## T-complex protein 11 (Tcp11) in Mus musculus

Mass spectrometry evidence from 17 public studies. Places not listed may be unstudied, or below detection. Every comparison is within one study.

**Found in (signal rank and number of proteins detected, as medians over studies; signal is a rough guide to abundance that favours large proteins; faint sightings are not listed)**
testis | no. 350 of 4400 (7 studies, 220 to 2000)
round spermatids | no. 1200 of 6100 (2 studies, 670 to 1800)
lens fiber cells | no. 1200 of 2300 (1 study)
sperm | no. 1800 of 4200 (3 studies, 1700 to 1800)
lens | no. 2100 of 3200 (1 study)
retina | no. 3500 of 7700 (1 study)

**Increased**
D-alpha-hydroxybutyrate vs control — activated CD8+ T cells isolated from spleen and lymph nodes of mice — quantified only in DAHB (n=3)
early pachytene vs zygotene spermatocytes — sorted male germ cells from mouse testis — 3.2× (n=3)

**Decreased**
Ddx41 KI/KI knock-in vs wild type — retina of mice — 2.3× (n=3)
human aromatase overexpression (AROM+) vs wild type — testis of 11-month-old male mice — 2.8× (n=3)
NHWD870 (4 mg/kg, 3 weeks) vs untreated — testis of six-week-old male C57 mice — 2× (n=3)